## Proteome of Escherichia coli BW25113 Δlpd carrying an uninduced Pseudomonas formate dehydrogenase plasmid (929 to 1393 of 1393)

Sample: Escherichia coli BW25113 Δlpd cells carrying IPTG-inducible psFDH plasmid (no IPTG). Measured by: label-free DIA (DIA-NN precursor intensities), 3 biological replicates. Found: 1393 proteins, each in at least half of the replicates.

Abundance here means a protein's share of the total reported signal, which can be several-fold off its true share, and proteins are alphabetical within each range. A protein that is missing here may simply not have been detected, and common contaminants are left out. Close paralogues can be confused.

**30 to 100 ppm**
gene	protein_name
aas	Bifunctional protein Aas
add	Adenosine deaminase
allR	HTH-type transcriptional repressor AllR
anmK	Anhydro-N-acetylmuramic acid kinase
ansA	L-asparaginase 1
aphA	Class B acid phosphatase
arcB	Aerobic respiration control sensor protein ArcB
argA	Amino-acid acetyltransferase
argH	Argininosuccinate lyase
argI	Ornithine carbamoyltransferase chain I
aroB	3-dehydroquinate synthase
aroD	3-dehydroquinate dehydratase
aroH	Phospho-2-dehydro-3-deoxyheptonate aldolase, Trp-sensitive
asnB	Asparagine synthetase B [glutamine-hydrolyzing]
azoR	FMN-dependent NADH-azoreductase
baeR	Transcriptional regulatory protein BaeR
betT	High-affinity choline transport protein
btuB	Vitamin B12 transporter BtuB
cobB	NAD-dependent protein deacylase
corC	Magnesium and cobalt efflux protein CorC
crl	Sigma factor-binding protein Crl
cueO	Blue copper oxidase CueO
cydB	Cytochrome bd-I ubiquinol oxidase subunit 2
cysA	Sulfate/thiosulfate import ATP-binding protein CysA
dapE	Succinyl-diaminopimelate desuccinylase
dhaL	PTS-dependent dihydroxyacetone kinase, ADP-binding subunit DhaL
diaA	DnaA initiator-associating protein DiaA
dnaX	DNA polymerase III subunit tau
dppB	Dipeptide transport system permease protein DppB
dsbC	Thiol:disulfide interchange protein DsbC
dut	Deoxyuridine 5'-triphosphate nucleotidohydrolase
efeO	Iron uptake system component EfeO
era	
eutB	Ethanolamine ammonia-lyase heavy chain
eutL	Ethanolamine utilization protein EutL
fadH	2,4-dienoyl-CoA reductase
fadM	Long-chain acyl-CoA thioesterase FadM
fdhD	Sulfur carrier protein FdhD
fdsA	Formate dehydrogenase
fepA	Ferrienterobactin receptor
fnr	Fumarate and nitrate reduction regulatory protein
focA	Probable formate transporter 1
folA	Dihydrofolate reductase
folM	Dihydrofolate reductase FolM
fpr	Ferredoxin--NADP reductase
fruB	Multiphosphoryl transfer protein
ftsE	Cell division ATP-binding protein FtsE
fucI	L-fucose isomerase
gcvR	Glycine cleavage system transcriptional repressor
glcG	Protein GlcG
gldA	Glycerol dehydrogenase
glmU	Bifunctional protein GlmU
glnD	Bifunctional uridylyltransferase/uridylyl-removing enzyme
glnE	Glutamate-ammonia-ligase adenylyltransferase
gloB	Hydroxyacylglutathione hydrolase
gltB	Glutamate synthase
gntR	HTH-type transcriptional regulator GntR
gpt	Xanthine phosphoribosyltransferase
grcA	Autonomous glycyl radical cofactor
guaC	GMP reductase
hflD	High frequency lysogenization protein HflD
hflX	
hfq	RNA-binding protein Hfq
hisH	Imidazole glycerol phosphate synthase subunit HisH
hrpA	ATP-dependent RNA helicase HrpA
hscA	Chaperone protein HscA
hscB	Co-chaperone protein HscB
ibpB	Small heat shock protein IbpB
iraP	Anti-adapter protein IraP
ispA	Farnesyl diphosphate synthase
ispB	Octaprenyl-diphosphate synthase
ispE	4-diphosphocytidyl-2-C-methyl-D-erythritol kinase
ispG	4-hydroxy-3-methylbut-2-en-1-yl diphosphate synthase
kbl	2-amino-3-ketobutyrate coenzyme A ligase
kdgK	2-dehydro-3-deoxygluconokinase
kdsD	Arabinose 5-phosphate isomerase KdsD
KYLESNGHTLVVTSDK	Formate dehydrogenase
lexA	LexA repressor
lgt	Prolipoprotein diacylglyceryl transferase
livF	High-affinity branched-chain amino acid transport ATP-binding protein LivF
lolD	Lipoprotein-releasing system ATP-binding protein LolD
lptA	Lipopolysaccharide export system protein LptA
lptG	Lipopolysaccharide export system permease protein LptG
lpxA	Acyl-[acyl-carrier-protein]--UDP-N-acetylglucosamine O-acyltransferase
mdtE	Multidrug resistance protein MdtE
mdtF	Multidrug resistance protein MdtF
melA	Alpha-galactosidase
metI	D-methionine transport system permease protein MetI
mgtA	Magnesium-transporting ATPase, P-type 1
miaA	tRNA dimethylallyltransferase
mlaB	Probable phospholipid ABC transporter-binding protein MlaB
mlaF	Probable phospholipid import ATP-binding protein MlaF
mnmA	tRNA-specific 2-thiouridylase MnmA
moaD	Molybdopterin synthase sulfur carrier subunit
mobA	Molybdenum cofactor guanylyltransferase
modA	Molybdate-binding periplasmic protein
modF	Putative molybdenum transport ATP-binding protein ModF
mpaA	Protein MpaA
mpl	UDP-N-acetylmuramate:L-alanyl-gamma-D-glutamyl-meso-diaminopimelate ligase
mtfA	Protein MtfA
mug	G/U mismatch-specific DNA glycosylase
mukE	Chromosome partition protein MukE
murD	UDP-N-acetylmuramoylalanine--D-glutamate ligase
murE	UDP-N-acetylmuramoyl-L-alanyl-D-glutamate--2,6-diaminopimelate ligase
nadR	Trifunctional NAD biosynthesis/regulator protein NadR
nagA	N-acetylglucosamine-6-phosphate deacetylase
nagC	N-acetylglucosamine repressor
nlpD	Murein hydrolase activator NlpD
nlpE	Lipoprotein NlpE
nudE	ADP compounds hydrolase NudE
nuoA	NADH-quinone oxidoreductase subunit A
nuoE	NADH-quinone oxidoreductase subunit E
nuoH	NADH-quinone oxidoreductase subunit H
nuoI	NADH-quinone oxidoreductase subunit I
nupC	Nucleoside permease NupC
oxyR	Hydrogen peroxide-inducible genes activator
parC	DNA topoisomerase 4 subunit A
pcnB	Poly(A) polymerase I
pepE	Peptidase E
pflA	Pyruvate formate-lyase 1-activating enzyme
phoU	Phosphate-specific transport system accessory protein PhoU
pitA	Low-affinity inorganic phosphate transporter 1
pliG	Inhibitor of g-type lysozyme
plsX	Phosphate acyltransferase
pncC	Nicotinamide-nucleotide amidohydrolase PncC
ppiC	Peptidyl-prolyl cis-trans isomerase C
prkB	Probable phosphoribulokinase
proQ	ProP effector
pstB	Phosphate import ATP-binding protein PstB
pth	Peptidyl-tRNA hydrolase
ptrB	Protease 2
purD	Phosphoribosylamine--glycine ligase
purE	N5-carboxyaminoimidazole ribonucleotide mutase
purN	Phosphoribosylglycinamide formyltransferase
pyrF	Orotidine 5'-phosphate decarboxylase
qorB	Quinone oxidoreductase 2
queC	7-cyano-7-deazaguanine synthase
queF	NADPH-dependent 7-cyano-7-deazaguanine reductase
ravA	
rcsD	Phosphotransferase RcsD
rcsF	Outer membrane lipoprotein RcsF
rdgB	dITP/XTP pyrophosphatase
relA	GTP pyrophosphokinase
rfbD	dTDP-4-dehydrorhamnose reductase
ribD	Riboflavin biosynthesis protein RibD
rihA	Pyrimidine-specific ribonucleoside hydrolase RihA
rimJ	Ribosomal-protein-alanine acetyltransferase
rimP	Ribosome maturation factor RimP
rlmI	Ribosomal RNA large subunit methyltransferase I
rlmL	Ribosomal RNA large subunit methyltransferase K/L
rlmM	Ribosomal RNA large subunit methyltransferase M
rlpA	Rare lipoprotein A
rmf	Ribosome modulation factor
rof	Protein rof
rplW	50S ribosomal protein L23
rpmF	50S ribosomal protein L32
rpoE	ECF RNA polymerase sigma-E factor
rpoN	RNA polymerase sigma-54 factor
rsd	Regulator of sigma D
rsgA	Putative ribosome biogenesis GTPase RsgA
rsmA	Ribosomal RNA small subunit methyltransferase A
rsmC	Ribosomal RNA small subunit methyltransferase C
rsmI	Ribosomal RNA small subunit methyltransferase I
rsuA	Ribosomal small subunit pseudouridine synthase A
sapA	Peptide transport periplasmic protein SapA
sdaA	L-serine dehydratase 1
sdhC	Succinate dehydrogenase cytochrome b556 subunit
secG	Protein-export membrane protein SecG
selB	Selenocysteine-specific elongation factor
spoT	Bifunctional (p)ppGpp synthase/hydrolase SpoT
sufB	FeS cluster assembly protein SufB
sufD	FeS cluster assembly protein SufD
sufS	Cysteine desulfurase
surE	5'/3'-nucleotidase SurE
tam	Trans-aconitate 2-methyltransferase
tdcE	PFL-like enzyme TdcE
tdk	Thymidine kinase
thiL	Thiamine-monophosphate kinase
thrB	Homoserine kinase
trkA	Trk system potassium uptake protein TrkA
trmB	tRNA (guanine-N(7)-)-methyltransferase
trmJ	tRNA (cytidine/uridine-2'-O-)-methyltransferase TrmJ
trpGD	Bifunctional protein TrpGD
truD	tRNA pseudouridine synthase D
trxC	Thioredoxin-2
wbbK	Putative glycosyltransferase WbbK
wzzE	Lipopolysaccharide biosynthesis protein WzzE
xseA	Exodeoxyribonuclease 7 large subunit
yadG	Uncharacterized ABC transporter ATP-binding protein YadG
yajL	Chaperone protein YajL
ybbA	Uncharacterized ABC transporter ATP-binding protein YbbA
ybdH	Uncharacterized oxidoreductase YbdH
ybdL	Methionine aminotransferase
ybeD	UPF0250 protein YbeD
ybhB	UPF0098 protein YbhB
ybjD	Uncharacterized protein YbjD
ycdX	Probable phosphatase YcdX
yceB	Uncharacterized lipoprotein YceB
yceD	Uncharacterized protein YceD
yceM	Putative oxidoreductase YceM
ycgM	Uncharacterized protein YcgM
yciM	Lipopolysaccharide regulatory protein
yciN	Protein YciN
yciT	Uncharacterized HTH-type transcriptional regulator YciT
yciW	Uncharacterized protein YciW
ycjY	Uncharacterized protein YcjY
ydcY	Uncharacterized protein YdcY
yddH	Uncharacterized protein YddH
ydeJ	Protein YdeJ
ydeN	Uncharacterized sulfatase YdeN
ydhQ	Uncharacterized protein YdhQ
ydhS	Uncharacterized protein YdhS
ydiI	Esterase YdiI
ydiJ	Uncharacterized protein YdiJ
ydjN	Uncharacterized symporter YdjN
yeaH	UPF0229 protein YeaH
yeaK	Uncharacterized protein YeaK
yebE	Inner membrane protein YebE
yebT	Uncharacterized protein YebT
yebV	Uncharacterized protein YebV
yecD	Isochorismatase family protein YecD
yedF	UPF0033 protein YedF
yeeN	Probable transcriptional regulatory protein YeeN
yehS	Uncharacterized protein YehS
yeiE	Uncharacterized HTH-type transcriptional regulator YeiE
yeiP	Elongation factor P-like protein
yejL	UPF0352 protein YejL
yfcE	Phosphodiesterase YfcE
yfcF	Glutathione S-transferase YfcF
yfcG	Disulfide-bond oxidoreductase YfcG
yfeY	Uncharacterized protein YfeY
yffB	Protein YffB
yffS	Uncharacterized protein YffS
yfgM	UPF0070 protein YfgM
yfiH	Laccase domain protein YfiH
ygfB	UPF0149 protein YgfB
yggN	Uncharacterized protein YggN
ygiF	Inorganic triphosphatase
ygiM	Uncharacterized protein YgiM
yhaJ	Uncharacterized HTH-type transcriptional regulator YhaJ
yhcO	Uncharacterized protein YhcO
yheO	Uncharacterized protein YheO
yhjJ	Protein YhjJ
yhjK	Protein YhjK
yjaG	Uncharacterized protein YjaG
yjcH	Inner membrane protein YjcH
yjeI	Uncharacterized protein YjeI
yjgH	RutC family protein YjgH
yjhU	Uncharacterized transcriptional regulator YjhU
ykgC	Probable pyridine nucleotide-disulfide oxidoreductase YkgC
ynfB	UPF0482 protein YnfB
yoaE	UPF0053 inner membrane protein YoaE
yqjH	NADPH-dependent ferric-chelate reductase
yqjK	Uncharacterized protein YqjK
yrbA	Uncharacterized protein YrbA
yrdA	Protein YrdA
ytfP	Gamma-glutamylcyclotransferase family protein YtfP
zapD	Cell division protein ZapD
znuA	High-affinity zinc uptake system protein ZnuA

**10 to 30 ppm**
symbol	protein
alaA	Glutamate-pyruvate aminotransferase AlaA
ampE	Protein AmpE
aroF	Phospho-2-dehydro-3-deoxyheptonate aldolase, Tyr-sensitive
asmA	Protein AsmA
atpB	ATP synthase subunit a
bioB	Biotin synthase
chaB	Cation transport regulator ChaB
cmoA	tRNA (cmo5U34)-methyltransferase
cmoB	tRNA (mo5U34)-methyltransferase
copA	Copper-exporting P-type ATPase A
cpxA	Sensor protein CpxA
csiE	Stationary phase-inducible protein CsiE
cydC	ATP-binding/permease protein CydC
cydD	ATP-binding/permease protein CydD
cysG	Siroheme synthase
dcuA	Anaerobic C4-dicarboxylate transporter DcuA
ddpA	Probable D,D-dipeptide-binding periplasmic protein DdpA
dicA	HTH-type transcriptional regulator DicA
dnaB	Replicative DNA helicase
dosC	Diguanylate cyclase DosC
dsbG	Thiol:disulfide interchange protein DsbG
dtd	D-tyrosyl-tRNA(Tyr) deacylase
dusA	tRNA-dihydrouridine synthase A
emtA	Endo-type membrane-bound lytic murein transglycosylase A
entC	Isochorismate synthase EntC
entF	Enterobactin synthase component F
erfK	Probable L,D-transpeptidase ErfK/SrfK
erpA	Iron-sulfur cluster insertion protein ErpA
evgA	Positive transcription regulator EvgA
feaB	Phenylacetaldehyde dehydrogenase
fepB	Ferrienterobactin-binding periplasmic protein
fiu	Catecholate siderophore receptor Fiu
fkpB	FKBP-type 16 kDa peptidyl-prolyl cis-trans isomerase
folC	Bifunctional protein FolC
folP	Dihydropteroate synthase
ftsX	Cell division protein FtsX
glf	UDP-galactopyranose mutase
gloA	Lactoylglutathione lyase
glpX	Fructose-1,6-bisphosphatase 1 class 2
gpmB	Probable phosphoglycerate mutase GpmB
grxA	Glutaredoxin-1
helD	Helicase IV
hemG	Protoporphyrinogen IX dehydrogenase [menaquinone]
hemN	Oxygen-independent coproporphyrinogen-III oxidase
hisF	Imidazole glycerol phosphate synthase subunit HisF
hisI	Histidine biosynthesis bifunctional protein HisIE
holB	DNA polymerase III subunit delta'
hycI	Hydrogenase 3 maturation protease
iadA	Isoaspartyl dipeptidase
ispF	2-C-methyl-D-erythritol 2,4-cyclodiphosphate synthase
ispH	4-hydroxy-3-methylbut-2-enyl diphosphate reductase
kdsC	3-deoxy-D-manno-octulosonate 8-phosphate phosphatase KdsC
kgtP	Alpha-ketoglutarate permease
ldcA	Murein tetrapeptide carboxypeptidase
leuC	3-isopropylmalate dehydratase large subunit
lipA	Lipoyl synthase
lnt	Apolipoprotein N-acyltransferase
lplA	Lipoate-protein ligase A
lptF	Lipopolysaccharide export system permease protein LptF
lpxB	Lipid-A-disaccharide synthase
lysA	Diaminopimelate decarboxylase
lysP	Lysine-specific permease
lysU	Lysine--tRNA ligase, heat inducible
macA	Macrolide export protein MacA
malM	Maltose operon periplasmic protein
mntR	Transcriptional regulator MntR
mprA	Transcriptional repressor MprA
mraZ	Protein MraZ
murF	UDP-N-acetylmuramoyl-tripeptide--D-alanyl-D-alanine ligase
nadA	Quinolinate synthase A
nagK	N-acetyl-D-glucosamine kinase
nagZ	Beta-hexosaminidase
nfo	Endonuclease 4
nfsA	Oxygen-insensitive NADPH nitroreductase
nikR	Nickel-responsive regulator
nsrR	HTH-type transcriptional repressor NsrR
nuoL	NADH-quinone oxidoreductase subunit L
pdxK	Pyridoxine kinase
pgpC	Phosphatidylglycerophosphatase C
plsC	1-acyl-sn-glycerol-3-phosphate acyltransferase
proX	Glycine betaine-binding periplasmic protein
pspB	Phage shock protein B
purK	N5-carboxyaminoimidazole ribonucleotide synthase
queE	7-carboxy-7-deazaguanine synthase
rbsD	D-ribose pyranase
rbsK	Ribokinase
rfbC	dTDP-4-dehydrorhamnose 3,5-epimerase
rffA	dTDP-4-amino-4,6-dideoxygalactose transaminase
ribF	Riboflavin biosynthesis protein RibF
rihC	Non-specific ribonucleoside hydrolase RihC
rimM	Ribosome maturation factor RimM
rlmN	Dual-specificity RNA methyltransferase RlmN
rluB	Ribosomal large subunit pseudouridine synthase B
rna	Ribonuclease I
rng	Ribonuclease G
rnpA	Ribonuclease P protein component
rpiR	HTH-type transcriptional regulator RpiR
rraB	Regulator of ribonuclease activity B
rseP	Regulator of sigma-E protease RseP
rssB	Regulator of RpoS
rstA	Transcriptional regulatory protein RstA
sbcB	Exodeoxyribonuclease I
sbp	Sulfate-binding protein
sixA	Phosphohistidine phosphatase SixA
sstT	Serine/threonine transporter SstT
tamB	Translocation and assembly module TamB
thiI	tRNA sulfurtransferase
thyA	Thymidylate synthase
tsaB	tRNA threonylcarbamoyladenosine biosynthesis protein TsaB
ubiI	2-octaprenylphenol hydroxylase
udk	Uridine kinase
ugpC	sn-glycerol-3-phosphate import ATP-binding protein UgpC
ugpQ	Glycerophosphoryl diester phosphodiesterase
uhpA	Transcriptional regulatory protein UhpA
uvrC	UvrABC system protein C
uxuB	D-mannonate oxidoreductase
waaA	3-deoxy-D-manno-octulosonic acid transferase
yagU	Inner membrane protein YagU
yahJ	Uncharacterized protein YahJ
yaiE	UPF0345 protein YaiE
ybdF	Uncharacterized protein YbdF
ybeY	Endoribonuclease YbeY
ybhP	Uncharacterized protein YbhP
ycaO	Ribosomal protein S12 methylthiotransferase accessory factor YcaO
ycbZ	Putative Lon protease homolog
ycgB	Uncharacterized protein YcgB
ycgL	Protein YcgL
ycjG	L-Ala-D/L-Glu epimerase
ycjX	Uncharacterized protein YcjX
ydcT	Uncharacterized ABC transporter ATP-binding protein YdcT
yeaO	Uncharacterized protein YeaO
yecM	Protein YecM
yegQ	Uncharacterized protease YegQ
yegS	Lipid kinase YegS
yejM	Inner membrane protein YejM
yfcD	Uncharacterized Nudix hydrolase YfcD
yfdH	Bactoprenol glucosyl transferase homolog from prophage CPS-53
ygiB	UPF0441 protein YgiB
yhiH	Uncharacterized ABC transporter ATP-binding protein YhiH
yidA	Sugar phosphatase YidA
yidQ	Uncharacterized protein YidQ
yigP	Uncharacterized protein YigP
yiiS	UPF0381 protein YiiS
yjgM	Uncharacterized N-acetyltransferase YjgM
yjiA	Uncharacterized GTP-binding protein YjiA
ymgD	Uncharacterized protein YmgD
ymjA	Uncharacterized protein YmjA
yncA	N-acyltransferase YncA
ypeA	Acetyltransferase YpeA
ypfH	Esterase YpfH
yqeF	Probable acetyl-CoA acetyltransferase
yrfF	Putative membrane protein IgaA homolog

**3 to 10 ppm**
gene_name	protein
avtA	Valine--pyruvate aminotransferase
chbB	N,N'-diacetylchitobiose-specific phosphotransferase enzyme IIB component
cirA	Colicin I receptor
coaE	Dephospho-CoA kinase
cusR	Transcriptional regulatory protein CusR
cycA	D-serine/D-alanine/glycine transporter
entE	Enterobactin synthase component E
fliS	Flagellar protein FliS
gatC	Galactitol permease IIC component
gph	Phosphoglycolate phosphatase
gsiA	Glutathione import ATP-binding protein GsiA
hmp	Flavohemoprotein
htrB	Lipid A biosynthesis lauroyl acyltransferase
leuD	3-isopropylmalate dehydratase small subunit
livG	High-affinity branched-chain amino acid transport ATP-binding protein LivG
malQ	4-alpha-glucanotransferase
minC	Septum site-determining protein MinC
mmuM	Homocysteine S-methyltransferase
mrcA	Penicillin-binding protein 1A
murC	UDP-N-acetylmuramate--L-alanine ligase
mutL	DNA mismatch repair protein MutL
nanE	Putative N-acetylmannosamine-6-phosphate 2-epimerase
nhaB	Na(+)/H(+) antiporter NhaB
paaX	Transcriptional repressor PaaX
prpD	2-methylcitrate dehydratase
rbsA	Ribose import ATP-binding protein RbsA
rlmB	23S rRNA (guanosine-2'-O-)-methyltransferase RlmB
rmlA2	Glucose-1-phosphate thymidylyltransferase 2
rsmG	Ribosomal RNA small subunit methyltransferase G
rspA	Starvation-sensing protein RspA
ruvB	Holliday junction ATP-dependent DNA helicase RuvB
soxS	Regulatory protein SoxS
speG	Spermidine N(1)-acetyltransferase
tolQ	Protein TolQ
treF	Cytoplasmic trehalase
ubiG	Ubiquinone biosynthesis O-methyltransferase
ung	Uracil-DNA glycosylase
uup	ABC transporter ATP-binding protein uup
yafV	Hydrolase YafV
yaiL	Uncharacterized protein YaiL
ybjT	Uncharacterized protein YbjT
yecC	Uncharacterized amino-acid ABC transporter ATP-binding protein YecC
yegH	UPF0053 protein YegH
yehX	Putative osmoprotectant uptake system ATP-binding protein YehX
yfeX	Probable deferrochelatase/peroxidase YfeX
yhcM	Uncharacterized protein YhcM
yhfK	Uncharacterized protein YhfK
yigB	Flavin mononucleotide phosphatase YigB
yjhC	Uncharacterized oxidoreductase YjhC
ytfB	Uncharacterized protein YtfB

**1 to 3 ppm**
symbol	protein_name
gutQ	Arabinose 5-phosphate isomerase GutQ
hisP	Histidine transport ATP-binding protein HisP
pdxA	4-hydroxythreonine-4-phosphate dehydrogenase
thiG	Thiazole synthase